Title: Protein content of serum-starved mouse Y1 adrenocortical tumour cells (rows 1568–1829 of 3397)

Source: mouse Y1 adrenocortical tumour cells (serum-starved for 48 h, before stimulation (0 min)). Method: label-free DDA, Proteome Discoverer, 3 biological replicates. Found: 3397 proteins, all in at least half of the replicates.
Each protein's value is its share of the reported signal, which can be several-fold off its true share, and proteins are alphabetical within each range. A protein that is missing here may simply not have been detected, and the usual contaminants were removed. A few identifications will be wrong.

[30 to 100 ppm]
Abcf2 (ATP-binding cassette sub-family F member 2) [Q99LE6]; Abhd6 (Monoacylglycerol lipase ABHD6) [Q8R2Y0]; Acox1 (Peroxisomal acyl-coenzyme A oxidase 1) [Q9R0H0]; Add3 (Gamma-adducin) [Q9QYB5]; Adh7 (All-trans-retinol dehydrogenase [NAD(+)] ADH7) [Q64437]; Adk (Adenosine kinase) [P55264]; Adss2 (Adenylosuccinate synthetase isozyme 2) [P46664]; Afg3l1 (Mitochondrial inner membrane m-AAA protease component AFG3L1) [Q920A7]; Aimp2 (Aminoacyl tRNA synthase complex-interacting multifunctional protein 2) [Q8R010]; Ap1m1 (AP-1 complex subunit mu-1) [P35585]; Ap2s1 (AP-2 complex subunit sigma) [P62743]; Ap3s1 (AP-3 complex subunit sigma-1) [Q9DCR2]; Arhgap1 (Rho GTPase-activating protein 1) [Q5FWK3]; Arhgef10l (Rho guanine nucleotide exchange factor 10-like protein) [A2AWP8]; Arl8a (ADP-ribosylation factor-like protein 8A) [Q8VEH3]; Arpc5l (Actin-related protein 2/3 complex subunit 5-like protein) [Q9D898]; Arsa (Arylsulfatase A) [P50428]; Atp1b3 (Sodium/potassium-transporting ATPase subunit beta-3) [P97370]; Atp6v1c1 (V-type proton ATPase subunit C 1) [Q9Z1G3]; Atp6v1g1 (V-type proton ATPase subunit G 1) [Q9CR51].
Atrx (Transcriptional regulator ATRX) [Q61687]; Atxn10 (Ataxin-10) [P28658]; Auh (Methylglutaconyl-CoA hydratase, mitochondrial) [Q9JLZ3]; Bckdk (Branched-chain alpha-ketoacid dehydrogenase kinase) [O55028]; Bcs1l (Mitochondrial chaperone BCS1) [Q9CZP5]; Bin1 (Myc box-dependent-interacting protein 1) [O08539]; Capn1 (Calpain-1 catalytic subunit) [O35350]; Capn2 (Calpain-2 catalytic subunit) [O08529]; Capns1 (Calpain small subunit 1) [O88456]; Capza1 (F-actin-capping protein subunit alpha-1) [P47753]; Cbx1 (Chromobox protein homolog 1) [P83917]; Ccar2 (Cell cycle and apoptosis regulator protein 2) [Q8VDP4]; Cd81 (CD81 antigen) [P35762]; Cers2 (Ceramide synthase 2) [Q924Z4]; Chchd5 (Coiled-coil-helix-coiled-coil-helix domain-containing protein 5) [Q9CQP3]; Chmp4b (Charged multivesicular body protein 4b) [Q9D8B3]; Ckap5 (Cytoskeleton-associated protein 5) [A2AGT5]; Clns1a (Methylosome subunit pICln) [Q61189]; Clybl (Citramalyl-CoA lyase, mitochondrial) [Q8R4N0]; Cnn3 (Calponin-3) [Q9DAW9].
Coasy (Bifunctional coenzyme A synthase) [Q9DBL7]; Copg2 (Coatomer subunit gamma-2) [Q9QXK3]; Cops6 (COP9 signalosome complex subunit 6) [O88545]; Coq4 (Ubiquinone biosynthesis protein COQ4 homolog, mitochondrial) [Q8BGB8]; Coq5 (2-methoxy-6-polyprenyl-1,4-benzoquinol methylase, mitochondrial) [Q9CXI0]; Cpq (Carboxypeptidase Q) [Q9WVJ3]; Cpsf2 (Cleavage and polyadenylation specificity factor subunit 2) [O35218]; Cpsf3 (Cleavage and polyadenylation specificity factor subunit 3) [Q9QXK7]; Crk (Adapter molecule crk) [Q64010]; Cstf1 (Cleavage stimulation factor subunit 1) [Q99LC2]; Cstf3 (Cleavage stimulation factor subunit 3) [Q99LI7]; Cul1 (Cullin-1) [Q9WTX6]; Cul4a (Cullin-4A) [Q3TCH7]; Cul7 (Cullin-7) [Q8VE73]; Cyb5r1 (NADH-cytochrome b5 reductase 1) [Q9DB73]; Dazap1 (DAZ-associated protein 1) [Q9JII5]; Dcaf13 (DDB1- and CUL4-associated factor 13) [Q6PAC3]; Dctn1 (Dynactin subunit 1) [O08788]; Dhrs13 (Dehydrogenase/reductase SDR family member 13) [Q5SS80]; Dhx30 (ATP-dependent RNA helicase DHX30) [Q99PU8].
Dimt1 (Dimethyladenosine transferase) [Q9D0D4]; Dnttip2 (Deoxynucleotidyltransferase terminal-interacting protein 2) [Q8R2M2]; Dpm1 (Dolichol-phosphate mannosyltransferase subunit 1) [O70152]; Dpp3 (Dipeptidyl peptidase 3) [Q99KK7]; Ears2 (Nondiscriminating glutamyl-tRNA synthetase EARS2, mitochondrial) [Q9CXJ1]; Echdc3 (Enoyl-CoA hydratase domain-containing protein 3, mitochondrial) [Q9D7J9]; Ecsit (Evolutionarily conserved signaling intermediate in Toll pathway, mitochondrial) [Q9QZH6]; Edc4 (Enhancer of mRNA-decapping protein 4) [Q3UJB9]; Eif2a (Eukaryotic translation initiation factor 2A) [Q8BJW6]; Eif3m (Eukaryotic translation initiation factor 3 subunit M) [Q99JX4]; Eif4a2 (Eukaryotic initiation factor 4A-II) [P10630]; Eif4h (Eukaryotic translation initiation factor 4H) [Q9WUK2]; Emc7 (Endoplasmic reticulum membrane protein complex subunit 7) [Q9EP72]; Eml2 (Echinoderm microtubule-associated protein-like 2) [Q7TNG5]; ENSEMBL:ENSBTAP00000037665 ((Bos taurus) similar to Pregnancy zone protein, partial); Epb41l1 (Band 4.1-like protein 1) [Q9Z2H5]; Exoc4 (Exocyst complex component 4) [O35382]; Exosc1 (Exosome complex component CSL4) [Q9DAA6]; Fads1 (Acyl-CoA (8-3)-desaturase) [Q920L1]; Fahd2a (Oxaloacetate tautomerase Fahd2a, mitochondrial) [Q3TC72].
Fbxo2 (F-box only protein 2) [Q80UW2]; Fut8 (Alpha-(1,6)-fucosyltransferase) [Q9WTS2]; Galnt2 (Polypeptide N-acetylgalactosaminyltransferase 2) [Q6PB93]; Gfpt1 (Glutamine--fructose-6-phosphate aminotransferase [isomerizing] 1) [P47856]; Gla (Alpha-galactosidase A) [P51569]; Gnai3 (Guanine nucleotide-binding protein G(i) subunit alpha-3) [Q9DC51]; Gng5 (Guanine nucleotide-binding protein G(I)/G(S)/G(O) subunit gamma-5) [Q80SZ7]; Golga2 (Golgin subfamily A member 2) [Q921M4]; Gorasp2 (Golgi reassembly-stacking protein 2) [Q99JX3]; Hdhd5 (Haloacid dehalogenase-like hydrolase domain-containing 5) [Q91WM2]; Hmgn3 (High mobility group nucleosome-binding domain-containing protein 3) [Q9DCB1]; Hsd17b11 (Estradiol 17-beta-dehydrogenase 11) [Q9EQ06]; Hsd3b7 (3 beta-hydroxysteroid dehydrogenase type 7) [Q9EQC1]; Hsdl1 (Inactive hydroxysteroid dehydrogenase-like protein 1) [Q8BTX9]; Hsdl2 (Hydroxysteroid dehydrogenase-like protein 2) [Q2TPA8]; Hspa13 (Heat shock 70 kDa protein 13) [Q8BM72]; Hspa4l (Heat shock 70 kDa protein 4L) [P48722]; Hspb1 (Heat shock protein beta-1) [P14602]; Idi1 (Isopentenyl-diphosphate Delta-isomerase 1) [P58044]; Imp4 (U3 small nucleolar ribonucleoprotein protein IMP4) [Q8VHZ7].
Ints7 (Integrator complex subunit 7) [Q7TQK1]; Ipo4 (Importin-4) [Q8VI75]; Irgm1 (Immunity-related GTPase family M protein 1) [Q60766]; Ist1 (IST1 homolog) [Q9CX00]; Kpna6 (Importin subunit alpha-7) [O35345]; Lamtor2 (Ragulator complex protein LAMTOR2) [Q9JHS3]; Lars2 (Probable leucine--tRNA ligase, mitochondrial) [Q8VDC0]; Las1l (Ribosomal biogenesis protein LAS1L) [A2BE28]; Lin7c (Protein lin-7 homolog C) [O88952]; Lmf2 (Lipase maturation factor 2) [Q8C3X8]; Lnpep (Leucyl-cystinyl aminopeptidase) [Q8C129]; Lrrc47 (Leucine-rich repeat-containing protein 47) [Q505F5]; Lsm3 (U6 snRNA-associated Sm-like protein LSm3) [P62311]; Macrod1 (ADP-ribose glycohydrolase MACROD1) [Q922B1]; Map1lc3b (Microtubule-associated protein 1 light chain 3 beta) [Q9CQV6]; Map1s (Microtubule-associated protein 1S) [Q8C052]; Mapre1 (Microtubule-associated protein RP/EB family member 1) [Q61166]; Marcks (Myristoylated alanine-rich C-kinase substrate) [P26645]; Mavs (Mitochondrial antiviral-signaling protein) [Q8VCF0]; Mbd3 (Methyl-CpG-binding domain protein 3) [Q9Z2D8].
Mcl1 (Induced myeloid leukemia cell differentiation protein Mcl-1 homolog) [P97287]; Mgarp (Protein MGARP) [Q8VI64]; Mix23 (Protein MIX23) [Q8R3Q6]; Mmab (Corrinoid adenosyltransferase MMAB) [Q9D273]; Mphosph10 (U3 small nucleolar ribonucleoprotein protein MPP10) [Q810V0]; Mrpl10 (Large ribosomal subunit protein uL10m) [Q3TBW2]; Mrpl19 (Large ribosomal subunit protein bL19m) [Q9D338]; Mrpl22 (Large ribosomal subunit protein uL22m) [Q8BU88]; Mrpl23 (Large ribosomal subunit protein uL23m) [O35972]; Mrpl27 (Large ribosomal subunit protein bL27m) [Q99N92]; Mrpl28 (Large ribosomal subunit protein bL28m) [Q9D1B9]; Mrpl33 (Large ribosomal subunit protein bL33m) [Q9CQP0]; Mrpl38 (Large ribosomal subunit protein mL38) [Q8K2M0]; Mrpl4 (Large ribosomal subunit protein uL4m) [Q9DCU6]; Mrpl40 (Large ribosomal subunit protein mL40) [Q9Z2Q5]; Mrpl41 (Large ribosomal subunit protein mL41) [Q9CQN7]; Mrpl43 (Large ribosomal subunit protein mL43) [Q99N89]; Mrpl53 (Large ribosomal subunit protein mL53) [Q9D1H8]; Mrpl9 (Large ribosomal subunit protein bL9m) [Q99N94]; Mrps16 (Small ribosomal subunit protein bS16m) [Q9CPX7].
Mrps17 (Small ribosomal subunit protein uS17m) [Q9CQE3]; Mrps26 (Small ribosomal subunit protein mS26) [Q80ZS3]; Mrps6 (Small ribosomal subunit protein bS6m) [P58064]; Mttp (Microsomal triglyceride transfer protein large subunit) [O08601]; Naa50 (N-alpha-acetyltransferase 50) [Q6PGB6]; Nampt (Nicotinamide phosphoribosyltransferase) [Q99KQ4]; Ncbp1 (Nuclear cap-binding protein subunit 1) [Q3UYV9]; Ndufaf2 (NADH dehydrogenase [ubiquinone] 1 alpha subcomplex assembly factor 2) [Q59J78]; Ndufb1 (NADH dehydrogenase [ubiquinone] 1 beta subcomplex subunit 1) [P0DN34]; Ndufb7 (NADH dehydrogenase [ubiquinone] 1 beta subcomplex subunit 7) [Q9CR61]; Nherf1 (Na(+)/H(+) exchange regulatory cofactor NHE-RF1) [P70441]; Nit1 (Deaminated glutathione amidase) [Q8VDK1]; Npepl1 (Probable aminopeptidase NPEPL1) [Q6NSR8]; Nploc4 (Nuclear protein localization protein 4 homolog) [P60670]; Nptn (Neuroplastin) [P97300]; Nudcd2 (NudC domain-containing protein 2) [Q9CQ48]; Nup62 (Nuclear pore glycoprotein p62) [Q63850]; Pcolce (Procollagen C-endopeptidase enhancer 1) [Q61398]; Pelp1 (Proline-, glutamic acid- and leucine-rich protein 1) [Q9DBD5]; Pex5 (Peroxisomal targeting signal 1 receptor) [O09012].
Pfkp (ATP-dependent 6-phosphofructokinase, platelet type) [Q9WUA3]; Pgp (Glycerol-3-phosphate phosphatase) [Q8CHP8]; Phf5a (PHD finger-like domain-containing protein 5A) [P83870]; Pigk (GPI-anchor transamidase) [Q9CXY9]; Plpbp (Pyridoxal phosphate homeostasis protein) [Q9Z2Y8]; Poglut1 (Protein O-glucosyltransferase 1) [Q8BYB9]; Pon2 (Serum paraoxonase/arylesterase 2) [Q62086]; Ppan (Suppressor of SWI4 1 homolog) [Q91YU8]; Ppig (Peptidyl-prolyl cis-trans isomerase G) [A2AR02]; Ppt1 (Palmitoyl-protein thioesterase 1) [O88531]; Praf2 (PRA1 family protein 2) [Q9JIG8]; Prkaa1 (5'-AMP-activated protein kinase catalytic subunit alpha-1) [Q5EG47]; Prkar2b (cAMP-dependent protein kinase type II-beta regulatory subunit) [P31324]; Prpf3 (U4/U6 small nuclear ribonucleoprotein Prp3) [Q922U1]; Prpsap1 (Phosphoribosyl pyrophosphate synthase-associated protein 1) [Q9D0M1]; Prrc2c (Protein PRRC2C) [Q3TLH4]; Prxl2a (Peroxiredoxin-like 2A) [Q9CYH2]; Psmd9 (26S proteasome non-ATPase regulatory subunit 9) [Q9CR00]; Ptcd2 (Pentatricopeptide repeat-containing protein 2, mitochondrial) [Q8R3K3]; Pwp2 (Periodic tryptophan protein 2 homolog) [Q8BU03].
Qdpr (Dihydropteridine reductase) [Q8BVI4]; Qki (KH domain-containing RNA-binding protein QKI) [Q9QYS9]; Rab31 (Ras-related protein Rab-31) [Q921E2]; Rab3a (Ras-related protein Rab-3A) [P63011]; Raver1 (Ribonucleoprotein PTB-binding 1) [Q9CW46]; Rdh13 (Retinol dehydrogenase 13) [Q8CEE7]; Rexo4 (RNA exonuclease 4) [Q6PAQ4]; Rhoc (Rho-related GTP-binding protein RhoC) [Q62159]; Rhog (Rho-related GTP-binding protein RhoG) [P84096]; Romo1 (Reactive oxygen species modulator 1) [P60603]; Rpp30 (Ribonuclease P protein subunit p30) [O88796]; Rrp7a (Ribosomal RNA-processing protein 7 homolog A) [Q9D1C9]; Rrs1 (Ribosome biogenesis regulatory protein homolog) [Q9CYH6]; RtcA (RNA 3'-terminal phosphate cyclase) [Q9D7H3]; Rtn4ip1 (NAD(P)H oxidoreductase RTN4IP1, mitochondrial) [Q924D0]; Rwdd1 (RWD domain-containing protein 1) [Q9CQK7]; S100a6 (Protein S100-A6) [P14069]; Sart1 (U4/U6.U5 tri-snRNP-associated protein 1) [Q9Z315]; Scamp3 (Secretory carrier-associated membrane protein 3) [O35609]; Scrib (Protein scribble homolog) [Q80U72].
Scrn1 (Secernin-1) [Q9CZC8]; Sdf2 (Stromal cell-derived factor 2) [Q9DCT5]; Sdf2l1 (Stromal cell-derived factor 2-like protein 1) [Q9ESP1]; Sdr39u1 (Epimerase family protein SDR39U1) [Q5M8N4]; Sec13 (Protein SEC13 homolog) [Q9D1M0]; Seh1l (Nucleoporin SEH1) [Q8R2U0]; Sephs1 (Selenide, water dikinase 1) [Q8BH69]; Septin10 (Septin-10) [Q8C650]; Serhl (Serine hydrolase-like protein) [Q9EPB5]; Sf3b4 (Splicing factor 3B subunit 4) [Q8QZY9]; Sf3b5 (Splicing factor 3B subunit 5) [Q923D4]; Slc11a2 (Natural resistance-associated macrophage protein 2) [P49282]; Slc16a1 (Monocarboxylate transporter 1) [P53986]; Slc25a20 (Mitochondrial carnitine/acylcarnitine carrier protein) [Q9Z2Z6]; Slc25a22 (Mitochondrial glutamate carrier 1) [Q9D6M3]; Slc27a1 (Long-chain fatty acid transport protein 1) [Q60714]; Slc27a4 (Long-chain fatty acid transport protein 4) [Q91VE0]; Slc9a1 (Sodium/hydrogen exchanger 1) [Q61165]; Slmap (Sarcolemmal membrane-associated protein) [Q3URD3]; Smarcc1 (SWI/SNF complex subunit SMARCC1) [P97496].
Smpd2 (Sphingomyelin phosphodiesterase 2) [O70572]; Snrpb2 (U2 small nuclear ribonucleoprotein B'') [Q9CQI7]; Snta1 (Alpha-1-syntrophin) [Q61234]; Spg7 (Mitochondrial inner membrane m-AAA protease component paraplegin) [Q3ULF4]; Sptlc2 (Serine palmitoyltransferase 2) [P97363]; Srp54 (Signal recognition particle subunit SRP54) [P14576]; Ssr3 (Translocon-associated protein subunit gamma) [Q9DCF9]; Strn (Striatin) [O55106]; Strn3 (Striatin-3) [Q9ERG2]; Synj2bp (Synaptojanin-2-binding protein) [Q9D6K5]; Tap1 (Antigen peptide transporter 1) [P21958]; Tbrg4 (FAST kinase domain-containing protein 4) [Q91YM4]; Tcea1 (Transcription elongation factor A protein 1) [P10711]; Tefm (Transcription elongation factor, mitochondrial) [Q5SSK3]; Thoc2 (THO complex subunit 2) [B1AZI6]; Tmed3 (Transmembrane emp24 domain-containing protein 3) [Q78IS1]; Tmem11 (Transmembrane protein 11, mitochondrial) [Q8BK08]; Tmem126a (Transmembrane protein 126A) [Q9D8Y1]; Tmem201 (Transmembrane protein 201) [A2A8U2]; Tmem33 (Transmembrane protein 33) [Q9CR67].
Tmod3 (Tropomodulin-3) [Q9JHJ0]; Tmtc3 (Protein O-mannosyl-transferase TMTC3) [Q8BRH0]; Tnks1bp1 (182 kDa tankyrase-1-binding protein) [P58871]; Tor3a (Torsin-3A) [Q9ER38]; Tpd52 (Tumor protein D52) [Q62393]; Triap1 (TP53-regulated inhibitor of apoptosis 1) [Q9D8Z2]; Trip12 (E3 ubiquitin-protein ligase TRIP12) [G5E870]; Tsn (Translin) [Q62348]; Tubb2a (Tubulin beta-2A chain) [Q7TMM9]; Usp10 (Ubiquitin carboxyl-terminal hydrolase 10) [P52479]; Usp39 (Ubiquitin carboxyl-terminal hydrolase 39) [Q3TIX9]; Usp7 (Ubiquitin carboxyl-terminal hydrolase 7) [Q6A4J8]; Vamp2 (Vesicle-associated membrane protein 2) [P63044]; Vamp3 (Vesicle-associated membrane protein 3) [P63024]; Vamp7 (Vesicle-associated membrane protein 7) [P70280]; Vps13c (Intermembrane lipid transfer protein VPS13C) [Q8BX70]; Wbp11 (WW domain-binding protein 11) [Q923D5]; Wdr3 (WD repeat-containing protein 3) [Q8BHB4]; Wdr75 (WD repeat-containing protein 75) [Q3U821]; Wls (Protein wntless homolog) [Q6DID7].
Xpnpep3 (Xaa-Pro aminopeptidase 3) [B7ZMP1]; Ythdc1 (YTH domain-containing protein 1) [E9Q5K9].